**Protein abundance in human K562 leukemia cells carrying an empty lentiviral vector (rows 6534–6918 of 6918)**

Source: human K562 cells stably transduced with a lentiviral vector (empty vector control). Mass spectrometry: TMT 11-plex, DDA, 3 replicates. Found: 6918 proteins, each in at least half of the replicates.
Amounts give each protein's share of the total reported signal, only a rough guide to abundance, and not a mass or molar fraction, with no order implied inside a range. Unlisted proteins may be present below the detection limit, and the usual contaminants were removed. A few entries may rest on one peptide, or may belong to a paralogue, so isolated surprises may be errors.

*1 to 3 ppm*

ASNSD1
CCRL2
DDR1
FAM8A1
ITGB3BP
MGAT4B
PLEKHM1
TEDC2
TGFBR3
ZNF92

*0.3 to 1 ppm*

AASDH
ABCC10
ABHD17B
ACACB
ACAP3
ACP5
ADGRE5
AGO4
AKAP10
AKIRIN1
ALMS1
ALOX5
ALS2
AMN1
ANKRD26
ANKS3
AQP1
ARHGEF16
ARHGEF40
ARSB
ASAP3
ASB1
ASXL2
ATF7IP2
ATN1
AVEN
AZI2
B3GNT5
B4GALT4
BAZ2B
BLZF1
BMPR1A
BORCS8
BRWD3
BTN2A1
C4orf46
C7orf25
C9orf72
CA2
CAPN5
CAPS
CARD19
CASK
CBFA2T2
CBLB
CCDC106
CCDC28A
CCDC85C
CCDC88C
CD80
CDR2L
CEBPB
CEP41
CEP63
CEP85L
CES2
CHD6
CIC
CLCN6
CLDN12
CLSTN3
CNKSR3
CNPY4
COL1A1
CR1L
CRACR2B
CRAMP1
CRELD2
CRTC3
CRYL1
CTBS
CYSTM1
CYTH1
CYTH2
DENND1B
DGKE
DIPK2A
DLG5
DLK1
DNAJC24
DNM3
DOK2
DVL1
ELOVL5
ENTPD4
ENTPD5
EOLA1
EPC1
EPG5
EXOC6B
FAM111A
FAM177A1
FAM199X
FAM210A
FBXL15
FBXL19
FBXL4
FBXO2
FBXW2
FGGY
FICD
FLVCR1
FYN
GAA
GALNT6
GCHFR
GID4
GNPTAB
GORAB
GPATCH3
H4C7
HABP4
HDAC10
HMGXB4
HPS5
HSPBAP1
ICE1
IDUA
IFNAR1
IFT46
IFT88
ING2
INPP5A
INPP5D
ITFG1
JAK1
JUN
KCT2
KCTD1
KCTD7
KDELR3
KDM8
KIAA1191
KIF1C
KLF3
KLHL42
LAPTM4A
LBH
LGALS7
LINC03040
LNX1
LRRCC1
LYSMD3
MAGEA1
MAML1
MAPK7
MCRIP2
MCTS2
MED22
MED7
MEIOB
METTL25B
METTL8
MFSD11
MFSD4B
MGRN1
MIEF2
MIER2
MIS18BP1
MMACHC
MOB3B
MROH1
MSL1
MTERF2
MYC
N4BP3
NAA16
NADSYN1
NAPEPLD
NBDY
NDFIP1
NDST2
NDUFA3
NDUFB2
NEBL
NEK3
NEK4
NEU3
NFAT5
NFIX
NFKBIB
NKIRAS2
NRIP1
NTRK1
OGG1
OSBP2
OSBPL5
OTX1
PAGE2B
PALM3
PARP4
PCBD2
PCGF2
PEAK1
PECAM1
PECR
PHLDB3
PHLPP2
PHOSPHO2
PHYH
PIAS2
PLEKHH3
PLEKHO2
PLK4
POC1B
POLR3G
POLR3GL
POMT1
PON2
POSTN
PPP1R16B
PRELID3B
PRIMPOL
PRR12
PRXL2A
PSEN1
PSEN2
PSRC1
PTAR1
PYGM
PYGO2
QSOX1
R3HDM2
RAB11FIP2
RAB3D
RAD51AP1
RAD51D
RALGPS2
RBM20
RBM4B
RBX1
REN
RGPD1
RGPD3
RGS3
RHPN2
RILPL2
RIT1
RNF111
RNF146
RUBCN
RXRA
SAP30L
SBNO2
SCNM1
SDC3
SDCCAG8
SENP2
SERINC3
SERPINI1
SETD5
SGK3
SH2B1
SH2D3A
SHARPIN
SHBG
SIN3B
SLC25A15
SLC25A35
SLC25A37
SLC25A38
SLC26A2
SLC35F6
SLC36A4
SLC39A11
SLC39A8
SLC41A3
SLC45A4
SLC4A7
SLC6A8
SLF1
SLX4IP
SMARCA1
SNAPC2
SNX30
SNX33
SOCS2
SP4
SPOP
SRSF8
SSH2
ST6GALNAC1
STK39
STX2
STYX
SUV39H2
TAF13
TAF1B
TAF1C
TAFAZZIN
TBC1D2
TDG
TECPR1
TEN1
TFPT
TGFBI
TGIF2
TMEM104
TMEM120B
TMEM127
TMEM183BP
TMEM184C
TMLHE
TNFAIP3
TNFRSF10B
TPD52
TRAK1
TRIM16
TRIM26
TRIM68
TSKU
TTC13
TUBD1
UBXN8
UNC119
UPRT
USP40
UTP14C
UXS1
VAMP2
VASN
VPS54
WDFY2
WDR19
WDR20
XK
YJU2B
ZBED6
ZBTB2
ZC3H6
ZDHHC18
ZDHHC6
ZER1
ZFP1
ZFP92
ZKSCAN3
ZMAT5
ZNF280D
ZNF444
ZNF501
ZNF511
ZNF518A
ZNF646
ZNF696

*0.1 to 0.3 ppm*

APBA3
ATP2A1
AXIN1
BLOC1S2
BLOC1S6
CCDC28B
CCNYL1
CYP4V2
DAPK2
DCLRE1A
DCLRE1C
DNASE1L1
GFOD2
GRAMD1A
GSDMA
ISL2
KCTD2
KIAA0930
LHPP
MYO18B
NDUFB7
NEK2
PLEKHG2
REX1BD
RFFL
SKIC3
TPGS1
TTC3
TXNDC11
ZBTB5

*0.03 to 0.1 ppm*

RBKS